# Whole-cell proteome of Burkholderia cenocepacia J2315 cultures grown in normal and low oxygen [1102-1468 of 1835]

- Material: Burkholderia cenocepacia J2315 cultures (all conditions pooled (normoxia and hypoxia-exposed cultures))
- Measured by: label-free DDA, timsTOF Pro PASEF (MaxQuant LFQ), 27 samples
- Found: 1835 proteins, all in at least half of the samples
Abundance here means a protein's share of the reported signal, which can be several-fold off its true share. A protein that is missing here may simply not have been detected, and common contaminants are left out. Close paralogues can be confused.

1102. ubiB (Probable protein kinase UbiB); 120 ppm
1103. radA (DNA repair protein RadA); 120 ppm
1104. BCAL1365 (Putative lipoprotein); 120 ppm, found in 25 of 27
1105. BCAM1215 (Putative exported protein); 120 ppm, found in 23 of 27
1106. petB (Cytochrome b); 120 ppm, found in 20 of 27
1107. BCAL3493 (Type III restriction system endonuclease); 120 ppm, found in 26 of 27
1108. BCAL0968 (zf-CHCC domain-containing protein); 120 ppm, found in 25 of 27
1109. leuD1 (3-isopropylmalate dehydratase small subunit); 120 ppm
1110. BCAM0971 (FAD assembly factor SdhE); 120 ppm
1111. shc (Squalene--hopene cyclase); 120 ppm
1112. mraZ (Transcriptional regulator MraZ); 120 ppm, found in 26 of 27
1113. BCAL2240 (HutG protein); 120 ppm
1114. BCAL0816 (Putative exported protein); 120 ppm, found in 25 of 27
1115. BCAL3183 (Ureidoglycolate lyase); 120 ppm, found in 25 of 27
1116. hisF (Imidazole glycerol phosphate synthase subunit HisF); 120 ppm
1117. BCAL1031 (Aetyltransferase (GNAT) family protein); 120 ppm, found in 20 of 27
1118. mnmE (tRNA modification GTPase MnmE); 120 ppm
1119. era1 (GTPase Era); 120 ppm, found in 25 of 27
1120. BCAL0004 (Cysteine peptidase, family C26); 120 ppm, found in 24 of 27
1121. BCAL0005 (Putative NADH-dependent flavin oxidoreductase); 120 ppm, found in 26 of 27
1122. BCAM2676 (Putative membrane protein); 120 ppm, found in 24 of 27
1123. BCAL2151 (Putative exported protein); 120 ppm, found in 26 of 27
1124. BCAL1286 (DUF2288 domain-containing protein); 120 ppm, found in 23 of 27
1125. BCAM1726 (Putative exported protein); 120 ppm, found in 26 of 27
1126. BCAL1966 (tRNA-modifying protein YgfZ); 120 ppm, found in 19 of 27
1127. BCAL2461 (Putative membrane protein); 120 ppm, found in 24 of 27
1128. BCAL1829 (Putative outer membrane protein); 120 ppm, found in 24 of 27
1129. hutI (Imidazolonepropionase); 120 ppm, found in 24 of 27
1130. dapE (Succinyl-diaminopimelate desuccinylase); 120 ppm
1131. gloB (Hydroxyacylglutathione hydrolase); 120 ppm, found in 26 of 27
1132. BCAL2983A (Putative lipoprotein); 120 ppm, found in 25 of 27
1133. ligA (DNA ligase); 110 ppm
1134. BCAM1735 (Putative oxidoreductase); 110 ppm, found in 26 of 27
1135. BCAL0877 (Putative methyltransferase); 110 ppm, found in 24 of 27
1136. BCAL1959 (Mechanosensitive ion channel protein); 110 ppm, found in 25 of 27
1137. BCAL2238 (Putative glutamine synthetase); 110 ppm, found in 26 of 27
1138. BCAL0902 (D,D-heptose 1,7-bisphosphate phosphatase); 110 ppm, found in 25 of 27
1139. BCAL1049 (Luciferase-like monooxygenase); 110 ppm, found in 23 of 27
1140. BCAL0006 (SET domain-containing protein-lysine N-methyltransferase); 110 ppm
1141. BCAL0367 (Putative chaperone protein); 110 ppm, found in 26 of 27
1142. BCAL2274 (Putative exported protein); 110 ppm
1143. fis (Putative Fis-like DNA-binding protein); 110 ppm, found in 26 of 27
1144. ndh (Putative NADH dehydrogenase); 110 ppm
1145. alc (Probable allantoicase); 110 ppm, found in 23 of 27
1146. BCAL0907 (Putative cation transporter efflux protein); 110 ppm, found in 25 of 27
1147. BCAM0189 (AraC family regulatory protein); 110 ppm, found in 19 of 27
1148. rsmA (Ribosomal RNA small subunit methyltransferase A); 110 ppm, found in 24 of 27
1149. BCAM1379 (ABC transporter substrate-binding protein); 110 ppm
1150. BCAL2300 (Putative exported protein); 110 ppm, found in 24 of 27
1151. coaE (Dephospho-CoA kinase); 110 ppm, found in 23 of 27
1152. BCAL2772 (Putative AMP-binding enzyme); 110 ppm, found in 26 of 27
1153. BCAL3494 (Type III restriction-modification system methylase); 110 ppm
1154. hldA (D-beta-D-heptose 7-phosphate kinase); 110 ppm
1155. BCAL0630 (tRNA_edit domain-containing protein); 110 ppm, found in 22 of 27
1156. BCAL0694 (Biotin--[biotin carboxyl-carrier protein] ligase); 110 ppm, found in 25 of 27
1157. BCAM0679 (Transcriptional regulator); 110 ppm, found in 26 of 27
1158. trhO (tRNA uridine(34) hydroxylase); 110 ppm, found in 25 of 27
1159. BCAL0687 (Enoyl-CoA hydratase/isomerase family protein); 110 ppm, found in 25 of 27
1160. rlmE (Ribosomal RNA large subunit methyltransferase E); 110 ppm, found in 26 of 27
1161. BCAL2973 (Putative exported protein); 110 ppm, found in 24 of 27
1162. BCAL2605 (Histidine kinase); 110 ppm, found in 25 of 27
1163. waaF (Putative ADP-heptose--LPS heptosyltransferase II); 110 ppm, found in 23 of 27
1164. BCAL0864 (D-ser_dehydrat domain-containing protein); 110 ppm, found in 25 of 27
1165. BCAL1051 (Radical SAM superfamily protein); 110 ppm, found in 26 of 27
1166. BCAM1692 (Ureidoglycolate lyase); 110 ppm, found in 25 of 27
1167. BCAM0380 (Putative exported protein); 110 ppm, found in 23 of 27
1168. ssuR (HTH-type transcriptional regulator SsuR); 110 ppm, found in 26 of 27
1169. pheC (Periplasmic cyclohexadienyl dehydratase); 110 ppm, found in 25 of 27
1170. BCAL2398 (Putative lipoprotein); 110 ppm, found in 26 of 27
1171. BCAL3417 (UDP-N-acetylmuramate--alanine ligase); 110 ppm, found in 25 of 27
1172. BCAM1828 (Putative amidase); 110 ppm, found in 24 of 27
1173. BCAM2283 (Putative short chain dehydrogenase); 110 ppm, found in 23 of 27
1174. BCAM0001A (zf-HC2 domain-containing protein); 110 ppm, found in 26 of 27
1175. BCAL0120 (Haloacid dehalogenase-like hydrolase); 100 ppm, found in 26 of 27
1176. BCAM1856 (IclR family regulatory protein); 100 ppm, found in 24 of 27
1177. BCAL2821 (Efflux pump membrane transporter); 100 ppm
1178. BCAM0001 (Putative sigma factor); 100 ppm, found in 21 of 27
1179. greB (Transcription elongation factor GreB); 100 ppm, found in 25 of 27
1180. dnaE (DNA polymerase III subunit alpha); 100 ppm, found in 26 of 27
1181. thrB (Homoserine kinase); 100 ppm, found in 26 of 27
1182. anmK (Anhydro-N-acetylmuramic acid kinase); 100 ppm
1183. minC (Probable septum site-determining protein MinC); 100 ppm
1184. BCAL3263 (Phosphoserine phosphatase); 100 ppm, found in 24 of 27
1185. waaA (3-deoxy-D-manno-octulosonic acid transferase); 100 ppm
1186. BCAL0345 (Putative type VI secretion system protein TssF); 100 ppm, found in 26 of 27
1187. BCAM0964 (Putative lyase); 100 ppm, found in 26 of 27
1188. BCAL0350 (Type VI secretion system-associated protein TagF); 100 ppm
1189. queC (7-cyano-7-deazaguanine synthase); 100 ppm
1190. BCAL1548 (Putative sugar ABC transport system, lipoprotein); 100 ppm, found in 25 of 27
1191. BCAL3194 (Putative membrane protein); 100 ppm
1192. gor (Glutathione reductase); 100 ppm, found in 21 of 27
1193. BCAM0996 (Putative peptidoglycan-binding membrane protein); 100 ppm, found in 25 of 27
1194. BCAL0513 (Aldo/keto reductase family protein); 100 ppm
1195. BCAL3315 (Mammalian cell entry related membrane protein); 99 ppm
1196. BCAS0746 (Putative metal dependent phosphohydrolase); 99 ppm, found in 24 of 27
1197. lipA (Lipoyl synthase); 99 ppm, found in 26 of 27
1198. BCAL1660 (Putative ribose operon repressor); 99 ppm, found in 25 of 27
1199. BCAL1853 (Putative cystathionine beta-lyase); 98 ppm, found in 14 of 27
1200. BCAL1060 (Putative arginine N-succinyltransferase, alpha chain); 98 ppm, found in 24 of 27
1201. BCAM1489 (Peptidoglycan glycosyltransferase); 98 ppm, found in 25 of 27
1202. BCAL2707 (Putative transport system permease protein); 98 ppm, found in 18 of 27
1203. hisP (Histidine ABC transporter ATP-binding protein); 97 ppm, found in 25 of 27
1204. kdsB (3-deoxy-manno-octulosonate cytidylyltransferase); 97 ppm, found in 23 of 27
1205. BCAL3016 (Heme chaperone HemW); 97 ppm, found in 25 of 27
1206. BCAL2618 (GNAT family N-acetyltransferase); 97 ppm, found in 18 of 27
1207. BCAL0452 (Periplasmic solute-binding protein); 96 ppm, found in 21 of 27
1208. murD (UDP-N-acetylmuramoylalanine--D-glutamate ligase); 96 ppm, found in 25 of 27
1209. spoT (Guanosine-3,5-bis(Diphosphate) 3-pyrophosphohydrolase); 96 ppm, found in 21 of 27
1210. BCAS0063 (Nitroreductase); 96 ppm
1211. BCAM1464 (Cytoplasmic protein); 96 ppm, found in 25 of 27
1212. folE (GTP cyclohydrolase 1); 95 ppm, found in 26 of 27
1213. proB (Glutamate 5-kinase); 95 ppm
1214. RS04811 (Putative peptidylprolyl isomerase); 95 ppm, found in 22 of 27
1215. BCAM2168 (Putative amylo-alpha-1,6-glucosidase); 95 ppm
1216. nadK (NAD kinase); 94 ppm, found in 25 of 27
1217. zapD (Cell division protein ZapD); 94 ppm
1218. BCAL0281 (Deoxyguanosinetriphosphate triphosphohydrolase-like protein); 94 ppm, found in 25 of 27
1219. BCAL1399 (OsmC-like protein); 94 ppm, found in 26 of 27
1220. purU (Formyltetrahydrofolate deformylase); 94 ppm, found in 26 of 27
1221. BCAL1733 (Putative glutathione S-transferase); 94 ppm
1222. pdxA (4-hydroxythreonine-4-phosphate dehydrogenase); 93 ppm, found in 23 of 27
1223. metH1 (Methionine synthase); 93 ppm
1224. BCAL2367 (TetR family regulatory protein); 93 ppm, found in 26 of 27
1225. BCAL3291 (Pyridoxal phosphate homeostasis protein); 93 ppm, found in 26 of 27
1226. BCAM0021 (Putative patatin-like phospholipase); 93 ppm, found in 25 of 27
1227. BCAL1026 (GAF domain-containing protein); 93 ppm, found in 26 of 27
1228. BCAL0789 (DUF4440 domain-containing protein); 93 ppm, found in 24 of 27
1229. trmD (tRNA (guanine-N(1)-)-methyltransferase); 93 ppm, found in 20 of 27
1230. BCAM2752 (NAD dependent epimerase/dehydratase family protein); 92 ppm, found in 24 of 27
1231. BceJ2315_22780 (UPF0246 protein BceJ2315_22780); 92 ppm, found in 15 of 27
1232. BCAM2148 (Putative L-lactate dehydrogenase); 92 ppm, found in 22 of 27
1233. BCAL2437 (Spermidine synthase); 92 ppm
1234. BCAL0942 (PAAR domain-containing protein); 92 ppm, found in 20 of 27
1235. tdh (L-threonine 3-dehydrogenase); 91 ppm, found in 26 of 27
1236. BCAL3032 (Replication-associated recombination protein A); 91 ppm, found in 26 of 27
1237. BCAL2404 (Putative glycosyltransferase); 91 ppm, found in 24 of 27
1238. catA1 (Catechol 1,2-dioxygenase); 90 ppm, found in 18 of 27
1239. BCAL2459 (Putative O-methyltransferase); 90 ppm, found in 24 of 27
1240. dnaG (DNA primase); 90 ppm
1241. BCAL0123 (Putative glycosyltransferase); 90 ppm, found in 19 of 27
1242. BCAM2209 (Periplasmic protein); 90 ppm, found in 26 of 27
1243. BCAL2420 (Putative depolymerase/histone-like protein); 89 ppm, found in 24 of 27
1244. ihfA (Integration host factor subunit alpha); 88 ppm, found in 26 of 27
1245. catA2 (Catechol 1,2-dioxygenase); 88 ppm, found in 18 of 27
1246. BCAL1865 (Pseudouridine synthase); 88 ppm, found in 25 of 27
1247. BCAL1355 (Type VI secretion system tip protein VgrG); 88 ppm, found in 15 of 27
1248. gmk (Guanylate kinase); 88 ppm, found in 26 of 27
1249. BCAL3017 (Putative exported protein); 88 ppm, found in 20 of 27
1250. ssuD (Alkanesulfonate monooxygenase); 88 ppm, found in 20 of 27
1251. tolR (Putative TolR-related protein); 88 ppm, found in 24 of 27
1252. BCAL0824 (Putative membrane protein); 88 ppm, found in 24 of 27
1253. hscA (Chaperone protein HscA homolog); 88 ppm, found in 26 of 27
1254. phnA (Alkylphosphonate uptake protein); 87 ppm, found in 24 of 27
1255. BCAL0973 (LUD_dom domain-containing protein); 87 ppm, found in 25 of 27
1256. orbC (Putative iron transport-related ATP-binding protein); 87 ppm, found in 16 of 27
1257. BCAL1933 (L-arabinose formyltransferase); 86 ppm, found in 22 of 27
1258. hrcA (Heat-inducible transcription repressor HrcA); 85 ppm, found in 25 of 27
1259. hemC (Porphobilinogen deaminase); 85 ppm, found in 25 of 27
1260. BCAL1498 (Transcriptional regulator); 85 ppm, found in 23 of 27
1261. hisG (ATP phosphoribosyltransferase); 85 ppm, found in 25 of 27
1262. nadB (L-aspartate oxidase); 85 ppm, found in 26 of 27
1263. glmS (Glutamine--fructose-6-phosphate aminotransferase [isomerizing]); 85 ppm, found in 21 of 27
1264. BCAM1493 (Two-component regulatory system, response regulator protein); 84 ppm, found in 26 of 27
1265. BCAL1061 (Putative arginine N-succinyltransferase, beta chain); 84 ppm, found in 24 of 27
1266. BCAL1462 (Putative Trp repressor binding protein); 84 ppm, found in 24 of 27
1267. BCAM1873 (Glyoxalase/bleomycin resistance/dioxygenase superfamily protein); 84 ppm, found in 24 of 27
1268. BCAM0829 (Putative riboflavin synthase alpha chain); 84 ppm, found in 23 of 27
1269. mutL (DNA mismatch repair protein MutL); 84 ppm, found in 23 of 27
1270. panC (Pantothenate synthetase); 83 ppm, found in 26 of 27
1271. BCAM0896 (Putative organic hydroperoxide resistance protein); 83 ppm, found in 26 of 27
1272. BCAM2687 (Protein MgtC); 83 ppm, found in 25 of 27
1273. BCAM2594 (Putative alcohol dehydrogenase); 83 ppm
1274. nagZ1 (Beta-hexosaminidase); 83 ppm, found in 26 of 27
1275. BCAM0191 (Putative non-ribosomal peptide synthetase); 83 ppm
1276. BCAM2434 (TetR family regulatory protein); 83 ppm, found in 26 of 27
1277. BCAL2023 (Putative membrane protein); 82 ppm, found in 19 of 27
1278. BCAL0051 (Periplasmic solute-binding protein); 82 ppm, found in 23 of 27
1279. uppP (Undecaprenyl-diphosphatase); 82 ppm, found in 19 of 27
1280. BCAM1203 (Putative enoyl-CoA hydratase/isomerase); 82 ppm, found in 23 of 27
1281. orbJ (Ornibactin biosynthesis non-ribosomal peptide synthase); 82 ppm, found in 26 of 27
1282. BCAM2713 (Putative exported protein); 82 ppm, found in 25 of 27
1283. BCAL1659 (Putative ribose transport system, permease protein); 82 ppm, found in 24 of 27
1284. BCAL0803 (Outer-membrane lipoprotein LolB); 81 ppm, found in 25 of 27
1285. gph (Phosphoglycolate phosphatase); 81 ppm, found in 23 of 27
1286. BCAL3177 (Putative aminotransferase); 81 ppm, found in 24 of 27
1287. BCAL0463 (Putative thioredoxin); 81 ppm, found in 24 of 27
1288. BCAM0831 (ABC transporter ATP-binding membrane protein); 80 ppm, found in 19 of 27
1289. BCAM0511 (Putative esterase); 79 ppm, found in 21 of 27
1290. BCAM0936 (Putative MscS mechanosensitive ion channel); 79 ppm, found in 23 of 27
1291. BCAM2088 (N-acetylmuramoyl-L-alanine amidase); 79 ppm, found in 18 of 27
1292. BCAM0005 (Putative replication protein); 78 ppm, found in 23 of 27
1293. BCAL1478 (Putative hydrolase); 78 ppm, found in 25 of 27
1294. BCAL2347 (Putative oxidoreductase); 78 ppm, found in 25 of 27
1295. BCAM0374 (DUF2322 family protein); 78 ppm, found in 25 of 27
1296. rnc1 (Ribonuclease 3); 78 ppm, found in 26 of 27
1297. BCAL3423 (Putative membrane protein); 78 ppm, found in 25 of 27
1298. bioC (Malonyl-[acyl-carrier protein] O-methyltransferase); 78 ppm
1299. lpxK (Tetraacyldisaccharide 4'-kinase); 78 ppm, found in 20 of 27
1300. BCAM1109 (Putative alcohol dehydrogenase); 78 ppm, found in 20 of 27
1301. hmuS (Putative hemin ABC transport system protein); 78 ppm, found in 25 of 27
1302. argA (Amino-acid acetyltransferase); 77 ppm, found in 24 of 27
1303. BCAL2115A (Family M22 non-peptidase homologue); 77 ppm, found in 26 of 27
1304. dadA (D-amino acid dehydrogenase); 77 ppm, found in 24 of 27
1305. BCAM1710 (Putative enoyl-CoA hydratase/isomerase); 77 ppm, found in 26 of 27
1306. srpH (Serine O-acetyltransferase); 77 ppm, found in 26 of 27
1307. lolD (Lipoprotein-releasing system ATP-binding protein LolD); 77 ppm, found in 24 of 27
1308. BCAM2216 (Putative exported protein); 77 ppm, found in 20 of 27
1309. BCAM2084 (Virion core protein); 77 ppm, found in 19 of 27
1310. BCAL3151 (Putative membrane protein); 76 ppm, found in 22 of 27
1311. BCAL2355 (CDP-diacylglycerol--serine O-phosphatidyltransferase); 76 ppm, found in 25 of 27
1312. BCAL2094 (Putative RNA pseudouridylate synthase); 76 ppm, found in 26 of 27
1313. BCAL1278 (Exopolyphosphatase); 75 ppm
1314. BCAL3438 (Putative lipoprotein); 75 ppm, found in 17 of 27
1315. BCAM0507 (CsbD-like protein); 75 ppm, found in 20 of 27
1316. cheY (Chemotaxis protein CheY); 75 ppm, found in 22 of 27
1317. BCAL0893 (Phosphotransferase enzyme family protein); 75 ppm, found in 26 of 27
1318. nuoL (NADH-ubiquinone oxidoreductase I chain L); 75 ppm, found in 24 of 27
1319. dfp (Coenzyme A biosynthesis bifunctional protein CoaBC); 75 ppm, found in 24 of 27
1320. BCAL3394 (Putative exported ribonuclease); 75 ppm, found in 23 of 27
1321. folC (Dihydrofolate synthase/folylpolyglutamate synthase); 75 ppm, found in 26 of 27
1322. BCAL2271 (Putative toxic anion resistance protein); 74 ppm, found in 25 of 27
1323. BCAL3333 (Putative ubiquinone biosynthesis-related protein); 74 ppm, found in 25 of 27
1324. prpD (2-methylcitrate dehydratase); 73 ppm, found in 22 of 27
1325. pth (Peptidyl-tRNA hydrolase); 73 ppm, found in 24 of 27
1326. BCAL2749 (Putative diguanylate phosphodiesterase); 73 ppm, found in 21 of 27
1327. BCAL2000 (2-dehydropantoate 2-reductase); 73 ppm, found in 25 of 27
1328. glk (Glucokinase); 73 ppm, found in 26 of 27
1329. hbD (3-hydroxybutyryl-CoA dehydrogenase); 73 ppm, found in 24 of 27
1330. BCAL0047 (Putative acyl-CoA dehydrogenase); 73 ppm, found in 26 of 27
1331. secB (Protein-export protein SecB); 73 ppm, found in 25 of 27
1332. acsA (Acetyl-coenzyme A synthetase); 72 ppm, found in 21 of 27
1333. BCAL1833 (Putative exported protein); 72 ppm, found in 19 of 27
1334. BCAL0353 (Putative membrane protein); 72 ppm, found in 23 of 27
1335. BCAL3187 (Putative oxidoreductase); 71 ppm, found in 25 of 27
1336. BCAL1967 (NRDE family protein); 71 ppm, found in 24 of 27
1337. BCAL3352 (Family C44 non-peptidase homologue); 71 ppm, found in 23 of 27
1338. BCAL2368 (Cytokinin riboside 5-monophosphate phosphoribohydrolase); 71 ppm, found in 26 of 27
1339. BCAL1449 (DNA helicase); 71 ppm
1340. BCAM1556 (Putative succinylglutamate desuccinylase/ aspartoacylase); 71 ppm, found in 24 of 27
1341. BCAL1668 (Periplasmic solute-binding protein); 70 ppm, found in 17 of 27
1342. dapF (Diaminopimelate epimerase); 70 ppm, found in 23 of 27
1343. BCAM0298 (Putative phosphate acetyl/butyryl transferase); 70 ppm, found in 23 of 27
1344. BCAL0631 (Hydroxymethylglutaryl-CoA lyase); 70 ppm, found in 23 of 27
1345. BCAM0525 (Putative aminotransferase protein); 70 ppm, found in 24 of 27
1346. BCAL3286 (Cobalamin adenosyltransferase); 70 ppm, found in 26 of 27
1347. BCAL2127 (Putative patatin-like phospholipase); 70 ppm, found in 22 of 27
1348. aroK (Shikimate kinase); 70 ppm
1349. BCAM2513 (Dynamin_M domain-containing protein); 69 ppm, found in 24 of 27
1350. ftsB (Cell division protein FtsB); 69 ppm, found in 15 of 27
1351. BCAL0966 (SnoaL-like domain-containing protein); 69 ppm, found in 23 of 27
1352. BCAL2403 (Putative LPS core biosynthesis protein); 69 ppm, found in 24 of 27
1353. BCAL2423 (TetR family regulatory protein); 69 ppm, found in 22 of 27
1354. kgtP (Alpha-ketoglutarate permease); 69 ppm, found in 24 of 27
1355. BCAM1396 (Putative glycerophosphoryl diester phosphodiesterase); 69 ppm, found in 25 of 27
1356. BCAM0147 (rRNA N-glycosidase); 68 ppm, found in 20 of 27
1357. BCAL2460 (4Fe-4S ferredoxin); 68 ppm, found in 22 of 27
1358. cysC (Adenylyl-sulfate kinase); 68 ppm, found in 25 of 27
1359. BCAM1242 (Putative exported protein); 68 ppm, found in 19 of 27
1360. BCAM2569 (IclR family regulatory protein); 67 ppm, found in 18 of 27
1361. msbA (Lipid A export ATP-binding/permease protein MsbA); 67 ppm, found in 18 of 27
1362. BCAM0315 (Putative exported protein); 67 ppm, found in 21 of 27
1363. BCAL1832 (DUF4259 domain-containing protein); 67 ppm, found in 24 of 27
1364. ubiD (3-octaprenyl-4-hydroxybenzoate carboxy-lyase); 66 ppm, found in 19 of 27
1365. coq7 (3-demethoxyubiquinol 3-hydroxylase); 66 ppm, found in 26 of 27
1366. BCAL2021 (Penicillin-binding protein 1A); 66 ppm, found in 25 of 27
1367. queA (S-adenosylmethionine:tRNA ribosyltransferase-isomerase); 65 ppm, found in 24 of 27
1368. BCAM1716 (LacI family regulatory protein); 65 ppm, found in 24 of 27
1369. BCAM1798 (Putative oxidoreductase); 65 ppm, found in 24 of 27
1370. BCAM0684 (Putative oxidoreductase); 64 ppm, found in 25 of 27
1371. BCAL0038 (Putative long-chain-fatty-acid--CoA ligase); 64 ppm, found in 18 of 27
1372. BCAL1460 (Putative FAD-binding reductase); 64 ppm, found in 26 of 27
1373. dfrA (Dihydrofolate reductase); 64 ppm, found in 26 of 27
1374. BCAL3317 (Putative membrane protein); 64 ppm, found in 24 of 27
1375. BCAL2816 (S-formylglutathione hydrolase); 64 ppm, found in 22 of 27
1376. BCAL0927 (Putative exported protein); 64 ppm, found in 21 of 27
1377. phbA (Acetyl-CoA acetyltransferase); 64 ppm, found in 25 of 27
1378. moeA3 (Molybdopterin molybdenumtransferase); 63 ppm, found in 26 of 27
1379. BCAM2624 (Putative membrane protein); 63 ppm, found in 24 of 27
1380. BCAL1643 (Putative ATP/GTP binding protein); 63 ppm, found in 26 of 27
1381. glyQ (Glycine--tRNA ligase alpha subunit); 63 ppm, found in 24 of 27
1382. potG (Spermidine/putrescine import ATP-binding protein PotA); 63 ppm
1383. pip (Proline iminopeptidase); 63 ppm, found in 20 of 27
1384. glcE (Glycolate oxidase subunit); 63 ppm, found in 26 of 27
1385. BCAL0780 (Phosphoenolpyruvate--protein phosphotransferase); 63 ppm, found in 23 of 27
1386. BCAM2688 (Putative isomerase); 63 ppm, found in 26 of 27
1387. BCAS0001 (Rep_3 domain-containing protein); 62 ppm
1388. BCAM1762 (Putative solute-binding protein); 62 ppm, found in 25 of 27
1389. pcaH (Protocatechuate 3,4-dioxygenase beta chain); 62 ppm, found in 22 of 27
1390. BCAM1384 (Putative sulfur-carrier protein); 62 ppm, found in 20 of 27
1391. BCAL0016 (Putative branched-chain amino acid ABC transporter ATP-binding protein); 62 ppm, found in 16 of 27
1392. BCAL0301 (ABC transporter ATP-binding protein); 62 ppm, found in 21 of 27
1393. dtd (D-aminoacyl-tRNA deacylase); 62 ppm, found in 17 of 27
1394. BCAL1466 (Major Facilitator Superfamily protein); 62 ppm, found in 21 of 27
1395. BCAL3405 (L-arabinose-binding periplasmic protein); 62 ppm, found in 21 of 27
1396. rpoE1 (RNA polymerase sigma factor); 62 ppm, found in 16 of 27
1397. hemF (Oxygen-dependent coproporphyrinogen-III oxidase); 62 ppm, found in 23 of 27
1398. BCAL1804 (Major Facilitator Superfamily protein); 61 ppm, found in 24 of 27
1399. BCAM1398 (Putative porin); 61 ppm, found in 15 of 27
1400. BCAL2462 (Putative RNA polymerase sigma factor, sigma-70 family); 61 ppm, found in 19 of 27
1401. paaD (Phenylacetic acid degradation protein PaaD); 61 ppm, found in 24 of 27
1402. BCAM1999 (Short chain dehydrogenase); 61 ppm, found in 23 of 27
1403. BCAL2743 (Putative aldo/keto reductase family oxidoreductase); 61 ppm, found in 26 of 27
1404. glcF (Glycolate oxidase iron-sulfur subunit); 61 ppm, found in 16 of 27
1405. orbB (Putative iron transport-related exported protein); 60 ppm, found in 14 of 27
1406. moeA1 (Molybdopterin molybdenumtransferase); 60 ppm, found in 22 of 27
1407. BCAL2324 (MaoC-like domain-containing protein); 60 ppm, found in 20 of 27
1408. BCAL0158 (Metallo-beta-lactamase superfamily protein); 60 ppm, found in 24 of 27
1409. BCAL1291 (Putative membrane protein); 60 ppm, found in 21 of 27
1410. BCAM0682 (Putative oxidoreductase); 60 ppm, found in 20 of 27
1411. BCAM0003 (Putative partition protein ParA); 59 ppm, found in 18 of 27
1412. BCAM0006 (KfrA_N domain-containing protein); 59 ppm, found in 26 of 27
1413. nuoA (NADH-quinone oxidoreductase subunit A); 59 ppm, found in 20 of 27
1414. orbL (Putative ornibactin biosynthesis protein); 59 ppm, found in 20 of 27
1415. BCAL0782 (Beta-N-acetylhexosaminidase); 59 ppm, found in 20 of 27
1416. BCAS0013 (Putative molybdenum transport protein); 59 ppm, found in 25 of 27
1417. BCAL0818 (Putative arabinose 5-phosphate isomerase); 59 ppm, found in 22 of 27
1418. BCAL2986 (Putative amidotransferase); 58 ppm, found in 25 of 27
1419. minE (Cell division topological specificity factor); 58 ppm, found in 21 of 27
1420. BCAL2953 (Putative prephenate dehydrogenase); 58 ppm, found in 23 of 27
1421. BCAL1107 (Putative oxidoreductase); 58 ppm, found in 24 of 27
1422. BCAM2683 (Putative cation-transporting ATPase membrane protein); 58 ppm, found in 25 of 27
1423. BCAM2716 (Putative citrate transporter); 58 ppm, found in 19 of 27
1424. BCAM1678 (Putative lipoprotein); 58 ppm, found in 18 of 27
1425. BCAM1801 (Hypothetical phage protein); 58 ppm, found in 22 of 27
1426. BCAL2007 (Squalene/phytoene synthase family protein); 58 ppm
1427. bpeA (Multidrug efflux system transport protein); 58 ppm, found in 25 of 27
1428. BCAL1243 (Putative malonate decarboxylase gamma-subunit); 58 ppm, found in 24 of 27
1429. BCAL3266 (Putative deoxyguanosine kinase/deoxyadenosine kinase); 57 ppm, found in 23 of 27
1430. BCAL0807 (ATP-dependent protease); 57 ppm, found in 20 of 27
1431. apaG (Protein ApaG); 57 ppm, found in 23 of 27
1432. BCAL2149 (HhH-GPD superfamily base excision DNA repair protein); 57 ppm, found in 20 of 27
1433. wbiI (Nucleotide sugar epimerase/dehydratase); 57 ppm, found in 23 of 27
1434. BCAM1734 (Putative cytochrome C); 57 ppm, found in 17 of 27
1435. BCAL0988 (7-methyl-GTP pyrophosphatase); 57 ppm, found in 23 of 27
1436. BCAM2668 (Metallo-beta-lactamase superfamily protein); 56 ppm, found in 18 of 27
1437. recB (RecBCD enzyme subunit RecB); 56 ppm, found in 23 of 27
1438. moaE (Molybdopterin synthase catalytic subunit); 56 ppm, found in 24 of 27
1439. BCAL2360 (Putative sigma factor); 56 ppm, found in 26 of 27
1440. BCAL3145 (Putative kinase); 56 ppm, found in 19 of 27
1441. BCAM2278 (GntR family regulatory protein); 55 ppm, found in 25 of 27
1442. BCAM2634a (Putative chloramphenicol resistance-related protein); 55 ppm, found in 21 of 27
1443. BCAM0623 (Two-component regulatory system, response regulator protein); 55 ppm, found in 15 of 27
1444. BCAL0889 (NAD-dependent aldehyde dehydrogenase associated with FdhD); 55 ppm, found in 23 of 27
1445. BCAM2417 (Aminomethyltransferase); 55 ppm
1446. rsmH (Ribosomal RNA small subunit methyltransferase H); 55 ppm, found in 23 of 27
1447. BCAM0313 (Putative exported protein); 54 ppm, found in 25 of 27
1448. BCAL2632 (Putative biotin biosyntehsis related protein); 54 ppm, found in 20 of 27
1449. pstB (Phosphate ABC transporter ATP-binding protein); 54 ppm, found in 23 of 27
1450. xseB (Exodeoxyribonuclease 7 small subunit); 54 ppm, found in 23 of 27
1451. BCAL0617 (Conserved domain protein); 54 ppm, found in 18 of 27
1452. lapB (Lipopolysaccharide assembly protein B); 53 ppm, found in 23 of 27
1453. BCAM2739 (MoaA/NifB/PqqE family protein); 53 ppm, found in 22 of 27
1454. BCAM0319 (Putative universal stress protein); 53 ppm, found in 22 of 27
1455. BCAL2677 (Lipopolysaccharide export system permease protein LptF); 53 ppm, found in 23 of 27
1456. glpR (Putative DeoR family glycerol-3-phosphate regulon repressor); 52 ppm, found in 21 of 27
1457. mnmA (tRNA-specific 2-thiouridylase MnmA); 52 ppm, found in 18 of 27
1458. BCAM1722 (LysR family regulatory protein); 52 ppm, found in 26 of 27
1459. cca (Multifunctional CCA protein); 52 ppm, found in 18 of 27
1460. BCAS0098 (Putative exported protein); 52 ppm, found in 26 of 27
1461. BCAL0470 (Putative exported protein); 52 ppm, found in 22 of 27
1462. BCAM1411 (Putative short-chain dehydrogenase); 52 ppm, found in 15 of 27
1463. BCAM0015 (50S ribosomal protein L21); 52 ppm, found in 24 of 27
1464. BCAL2457 (Putative exported protein); 51 ppm, found in 24 of 27
1465. BCAM1823 (S-adenosyl-L-methionine-dependent methyltransferase); 51 ppm, found in 15 of 27
1466. BCAL1240 (Putative malonate decarboxylase alpha-subunit); 51 ppm, found in 17 of 27
1467. BCAL3056 (Aminotransferase); 50 ppm, found in 21 of 27
1468. BCAM1809 (MerR family regulatory protein); 50 ppm, found in 26 of 27